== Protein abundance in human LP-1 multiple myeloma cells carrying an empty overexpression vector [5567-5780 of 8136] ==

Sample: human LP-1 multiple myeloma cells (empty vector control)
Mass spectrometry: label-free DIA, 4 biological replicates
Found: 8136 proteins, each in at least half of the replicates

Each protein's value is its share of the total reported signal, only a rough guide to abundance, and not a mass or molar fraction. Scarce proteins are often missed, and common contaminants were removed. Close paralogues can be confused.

CKS2 Cyclin-dependent kinases regulatory subunit 2  10 ppm
LILRB4 Leukocyte immunoglobulin-like receptor subfamily B member 4  10 ppm
ALCAM CD166 antigen  10 ppm
LIME1 Lck-interacting transmembrane adapter 1  10 ppm
IRF5 Interferon regulatory factor 5  10 ppm
RGP1 RAB6A-GEF complex partner protein 2  10 ppm
HAUS8 HAUS augmin-like complex subunit 8  10 ppm
ATN1 Atrophin-1  10 ppm
PHF1 PHD finger protein 1  10 ppm
NUDT4 Diphosphoinositol polyphosphate phosphohydrolase 2  10 ppm
KIF16B Kinesin-like protein KIF16B  10 ppm
LYSMD2 LysM and putative peptidoglycan-binding domain-containing protein 2  10 ppm
STAT2 Signal transducer and activator of transcription 2  10 ppm
FLCN Folliculin  10 ppm
DCP1B mRNA-decapping enzyme 1B  10 ppm
SYNE1 Nesprin-1  10 ppm
EEF1AKMT1 EEF1A lysine methyltransferase 1  10 ppm, detected in 2 of 4
NF2 Merlin  10 ppm
SGPL1 Sphingosine-1-phosphate lyase 1  10 ppm
TM7SF3 Transmembrane 7 superfamily member 3  10 ppm
EPS8 Epidermal growth factor receptor kinase substrate 8  10 ppm, detected in 2 of 4
GTF2H2C General transcription factor IIH subunit 2-like protein  10 ppm
ATR Serine/threonine-protein kinase ATR  10 ppm
SNX11 Sorting nexin-11  10 ppm
DCTN6 Dynactin subunit 6  10 ppm
HNF1B Hepatocyte nuclear factor 1-beta  10 ppm
STK38L Serine/threonine-protein kinase 38-like  10 ppm
FBXO4 F-box only protein 4  10 ppm
PABIR1 PPP2R1A-PPP2R2A-interacting phosphatase regulator 1  10 ppm
F13B Coagulation factor XIII B chain  10 ppm
ITPR1 Inositol 1,4,5-trisphosphate-gated calcium channel ITPR1  10 ppm
ARL4C ADP-ribosylation factor-like protein 4C  10 ppm
GCC1 GRIP and coiled-coil domain-containing protein 1  10 ppm
TMEM223 Transmembrane protein 223  10 ppm
D2HGDH D-2-hydroxyglutarate dehydrogenase, mitochondrial  10 ppm
PIKFYVE 1-phosphatidylinositol 3-phosphate 5-kinase  10 ppm
COX15 Heme A synthase COX15  10 ppm
TXNDC11 Thioredoxin domain-containing protein 11  10 ppm
CAMK4 Calcium/calmodulin-dependent protein kinase type IV  10 ppm
GUCY1B1 Guanylate cyclase soluble subunit beta-1  10 ppm, detected in 2 of 4
FBXO2 F-box only protein 2  10 ppm, detected in 3 of 4
RUSC1 AP-4 complex accessory subunit RUSC1  10 ppm
VMA12 Vacuolar ATPase assembly protein VMA12  10 ppm
ZCCHC17 Zinc finger CCHC domain-containing protein 17  10 ppm
CLTCL1 Clathrin heavy chain 2  10 ppm
KSR1 Kinase suppressor of Ras 1  10 ppm
UCKL1 Uridine-cytidine kinase-like 1  10 ppm
WIPI1 WD repeat domain phosphoinositide-interacting protein 1  10 ppm
ESRRA Steroid hormone receptor ERR1  10 ppm
CDC42BPA Serine/threonine-protein kinase MRCK alpha  10 ppm
NANP N-acylneuraminate-9-phosphatase  10 ppm
PEX6 Peroxisomal ATPase PEX6  10 ppm
SLC39A11 Zinc transporter ZIP11  10 ppm
MAOA Amine oxidase [flavin-containing] A  10 ppm, detected in 3 of 4
IPO13 Importin-13  10 ppm
WDR13 WD repeat-containing protein 13  10 ppm
SRC Proto-oncogene tyrosine-protein kinase Src  10 ppm
ZCCHC4 rRNA N(6)-adenosine-methyltransferase ZCCHC4  10 ppm
ACAD11 Acyl-CoA dehydrogenase family member 11  10 ppm, detected in 3 of 4
DENND1A DENN domain-containing protein 1A  10 ppm
PALD1 Paladin  10 ppm
ARHGAP11A Rho GTPase-activating protein 11A  10 ppm
FAM76B Protein FAM76B  10 ppm
TOR1A Torsin-1A  10 ppm
MAP7D3 MAP7 domain-containing protein 3  10 ppm
ABHD17B Alpha/beta hydrolase domain-containing protein 17B  10 ppm
AGAP1 Arf-GAP with GTPase, ANK repeat and PH domain-containing protein 1  10 ppm
BARD1 BRCA1-associated RING domain protein 1  10 ppm
SYNGR3 Synaptogyrin-3  10 ppm
GTF2H5 General transcription factor IIH subunit 5  10 ppm
DMXL2 DmX-like protein 2  10 ppm, detected in 3 of 4
BTK Tyrosine-protein kinase BTK  10 ppm
CHRM3 Muscarinic acetylcholine receptor M3  10 ppm
WDR35 WD repeat-containing protein 35  10 ppm, detected in 2 of 4
TRIP12 E3 ubiquitin-protein ligase  10 ppm
CAMK1D Calcium/calmodulin-dependent protein kinase type 1D  10 ppm
EXD2 Exonuclease 3'-5' domain-containing protein 2  10 ppm
MINDY3 Ubiquitin carboxyl-terminal hydrolase MINDY-3  10 ppm
LRRC1 Leucine-rich repeat-containing protein 1  10 ppm
PTPRG Receptor-type tyrosine-protein phosphatase gamma  10 ppm
SH2B2 SH2B adapter protein 2  10 ppm
ELOVL5 Very long chain fatty acid elongase 5  10 ppm
PARD6B Partitioning defective 6 homolog beta  10 ppm
RPS6KA4 Ribosomal protein S6 kinase alpha-4  10 ppm
PIK3R2 Phosphatidylinositol 3-kinase regulatory subunit beta  10 ppm
G6PC3 Glucose-6-phosphatase 3  10 ppm
PANK2 Pantothenate kinase 2, mitochondrial  10 ppm
SEMA3E Semaphorin-3E  10 ppm
MEF2B Myocyte-specific enhancer factor 2B  10 ppm
OIP5 Protein Mis18-beta  10 ppm
NEIL2 Endonuclease 8-like 2  10 ppm
ZNF644 Zinc finger protein 644  10 ppm
SLC38A10 Solute carrier family 38 member 10  10 ppm
RERE Arginine-glutamic acid dipeptide repeats protein  10 ppm
BRMS1L Breast cancer metastasis-suppressor 1-like protein  10 ppm, detected in 3 of 4
QSOX2 Sulfhydryl oxidase 2  10 ppm
LARP1B La-related protein 1B  10 ppm
RGS3 Regulator of G-protein signaling 3  10 ppm
NUFIP1 FMR1-interacting protein NUFIP1  9.9 ppm
NRM Nurim  9.9 ppm
MYO5B Unconventional myosin-Vb  9.9 ppm
ADAM9 Disintegrin and metalloproteinase domain-containing protein 9  9.9 ppm
RMND1 Required for meiotic nuclear division protein 1 homolog  9.9 ppm
E2F6 Transcription factor E2F6  9.9 ppm
TADA3 Transcriptional adapter 3  9.9 ppm
PSEN1 Presenilin-1  9.9 ppm
MED26 Mediator of RNA polymerase II transcription subunit 26  9.9 ppm
ARL5B ADP-ribosylation factor-like protein 5B  9.9 ppm
ORC6 Origin recognition complex subunit 6  9.9 ppm
TBCK TBC domain-containing protein kinase-like protein  9.9 ppm
HECA Headcase protein homolog  9.9 ppm
ZNF292 Zinc finger protein 292  9.9 ppm
MCU Calcium uniporter protein, mitochondrial  9.9 ppm
MROH1 Maestro heat-like repeat-containing protein family member 1  9.9 ppm
FAM193A Protein FAM193A  9.9 ppm
TUBGCP6 Gamma-tubulin complex component 6  9.9 ppm
VPS26C Vacuolar protein sorting-associated protein 26C  9.9 ppm
MSRA Mitochondrial peptide methionine sulfoxide reductase  9.9 ppm
FAM32A Protein FAM32A  9.9 ppm
AP3S2 AP-3 complex subunit sigma-2  9.9 ppm
TBC1D10A TBC1 domain family member 10A  9.9 ppm
CRACR2A EF-hand calcium-binding domain-containing protein 4B  9.9 ppm
MAGEC1 Melanoma-associated antigen C1  9.9 ppm
EEF2K Eukaryotic elongation factor 2 kinase  9.8 ppm
TRAPPC10 Trafficking protein particle complex subunit 10  9.8 ppm
VMA22 Vacuolar ATPase assembly protein VMA22  9.8 ppm
SLC12A4 Solute carrier family 12 member 4  9.8 ppm
C2orf69 Mitochondrial protein C2orf69  9.8 ppm
INO80B INO80 complex subunit B  9.8 ppm
SLC30A5 Proton-coupled zinc antiporter SLC30A5  9.8 ppm
RNASEL 2-5A-dependent ribonuclease  9.8 ppm
BLOC1S6 Biogenesis of lysosome-related organelles complex 1 subunit 6  9.8 ppm
ABL2 Tyrosine-protein kinase ABL2  9.8 ppm
SLAIN1 SLAIN motif-containing protein 1  9.8 ppm
AMDHD2 N-acetylglucosamine-6-phosphate deacetylase  9.8 ppm
NSUN6 tRNA (cytosine(72)-C(5))-methyltransferase NSUN6  9.8 ppm
GLT8D1 Glycosyltransferase 8 domain-containing protein 1  9.8 ppm
GORAB RAB6-interacting golgin  9.8 ppm
PDSS2 All trans-polyprenyl-diphosphate synthase PDSS2  9.8 ppm
FPGT Fucose-1-phosphate guanylyltransferase  9.8 ppm
NXT2 NTF2-related export protein 2  9.8 ppm
PRSS21 Testisin  9.8 ppm
BTN3A3 Butyrophilin subfamily 3 member A3  9.8 ppm
ATAD5 ATPase family AAA domain-containing protein 5  9.8 ppm
CKMT1A Creatine kinase U-type, mitochondrial  9.8 ppm
SPIRE1 Protein spire homolog 1  9.8 ppm
RETSAT All-trans-retinol 13,14-reductase  9.8 ppm
PTAR1 Protein prenyltransferase alpha subunit repeat-containing protein 1  9.8 ppm
ARFRP1 ADP-ribosylation factor-related protein 1  9.8 ppm
SDR39U1 Epimerase family protein SDR39U1  9.8 ppm
SECISBP2 Selenocysteine insertion sequence-binding protein 2  9.7 ppm
SH2B1 SH2B adapter protein 1  9.7 ppm
DNAJB12 DnaJ homolog subfamily B member 12  9.7 ppm
SKA2 Spindle and kinetochore-associated protein 2  9.7 ppm
MICU1 Calcium uptake protein 1, mitochondrial  9.7 ppm
POSTN Periostin  9.7 ppm
DVL2 Segment polarity protein dishevelled homolog DVL-2  9.7 ppm
KIF20A Kinesin-like protein KIF20A  9.7 ppm
LDLR Low-density lipoprotein receptor  9.7 ppm
FBLIM1 Filamin-binding LIM protein 1  9.7 ppm
RUNX1 Runt-related transcription factor 1  9.7 ppm
MYL6B Myosin light chain 6B  9.7 ppm
SH2D2A SH2 domain-containing protein 2A  9.7 ppm, detected in 3 of 4
SLC15A4 Solute carrier family 15 member 4  9.7 ppm
MSI1 RNA-binding protein Musashi homolog 1  9.7 ppm
CAP2 Adenylyl cyclase-associated protein 2  9.7 ppm, detected in 2 of 4
TNRC6B Trinucleotide repeat-containing gene 6B protein  9.6 ppm
APBA1 Amyloid-beta A4 precursor protein-binding family A member 1  9.6 ppm
DOCK5 Dedicator of cytokinesis protein 5  9.6 ppm
TXNL4B Thioredoxin-like protein 4B  9.6 ppm
ZFP36L1 mRNA decay activator protein ZFP36L1  9.6 ppm
ABITRAM Protein Abitram  9.6 ppm
ZNF8 Zinc finger protein 8  9.6 ppm
NAA20 N-alpha-acetyltransferase 20  9.6 ppm
MADD MAP kinase-activating death domain protein  9.6 ppm
SERPINF1 Pigment epithelium-derived factor  9.6 ppm
POLD4 DNA polymerase delta subunit 4  9.6 ppm
CETN2 Centrin-2  9.6 ppm
CHD9 Chromodomain-helicase-DNA-binding protein 9  9.6 ppm
ZFAND6 AN1-type zinc finger protein 6  9.6 ppm
VPS13D Intermembrane lipid transfer protein VPS13D  9.6 ppm
ZRSR2 U2 small nuclear ribonucleoprotein auxiliary factor 35 kDa subunit-related protein 2  9.6 ppm
ZCCHC7 Zinc finger CCHC domain-containing protein 7  9.6 ppm
NRP2 Neuropilin-2  9.6 ppm
TIMM29 Mitochondrial import inner membrane translocase subunit Tim29  9.6 ppm
TBC1D25 TBC1 domain family member 25  9.6 ppm
TCEAL1 Transcription elongation factor A protein-like 1  9.6 ppm, detected in 3 of 4
SH3KBP1 SH3 domain-containing kinase-binding protein 1  9.5 ppm
STK11IP Serine/threonine-protein kinase 11-interacting protein  9.5 ppm
DROSHA Ribonuclease 3  9.5 ppm
PPP2R5A Serine/threonine-protein phosphatase 2A 56 kDa regulatory subunit alpha isoform  9.5 ppm
MYO1G Unconventional myosin-Ig  9.5 ppm
IL6ST Interleukin-6 receptor subunit beta  9.5 ppm
SP110 Sp110 nuclear body protein  9.5 ppm
RARS2 Probable arginine--tRNA ligase, mitochondrial  9.5 ppm
NDUFAF8 NADH dehydrogenase [ubiquinone] 1 alpha subcomplex assembly factor 8  9.5 ppm
VAMP4 Vesicle-associated membrane protein 4  9.5 ppm
APAF1 Apoptotic protease-activating factor 1  9.5 ppm
OGFOD3 2-oxoglutarate and iron-dependent oxygenase domain-containing protein 3  9.5 ppm
CLCN3 H(+)/Cl(-) exchange transporter 3  9.5 ppm
MED7 Mediator of RNA polymerase II transcription subunit 7  9.5 ppm
PDE7A High affinity 3',5'-cyclic-AMP phosphodiesterase 7A  9.5 ppm
MAPK12 Mitogen-activated protein kinase 12  9.4 ppm
EDEM1 ER degradation-enhancing alpha-mannosidase-like protein 1  9.4 ppm
ANKRD44 Serine/threonine-protein phosphatase 6 regulatory ankyrin repeat subunit B  9.4 ppm
TVP23B Golgi apparatus membrane protein TVP23 homolog B  9.4 ppm
XYLT1 Xylosyltransferase 1  9.4 ppm
NHERF2 Na(+)/H(+) exchange regulatory cofactor NHE-RF2  9.4 ppm
N4BP2 NEDD4-binding protein 2  9.4 ppm
NSRP1 Nuclear speckle splicing regulatory protein 1  9.4 ppm
SESN1 Sestrin-1  9.4 ppm
ANKRD54 Ankyrin repeat domain-containing protein 54  9.4 ppm
SELENOS Selenoprotein S  9.4 ppm
SZT2 KICSTOR complex protein SZT2  9.4 ppm